rps27e – 30S ribosomal protein S27e in Haloferax volcanii

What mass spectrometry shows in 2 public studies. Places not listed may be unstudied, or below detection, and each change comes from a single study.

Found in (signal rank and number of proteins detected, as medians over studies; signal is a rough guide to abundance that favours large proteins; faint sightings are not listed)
- cultured cells; no. 810 of 2200 (1 study)

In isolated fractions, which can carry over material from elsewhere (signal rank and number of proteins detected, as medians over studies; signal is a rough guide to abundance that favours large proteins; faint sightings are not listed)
- cultured cells, membranes; no. 190 of 2200 (1 study)
- cultured cells, soluble fraction; no. 500 of 2200 (1 study)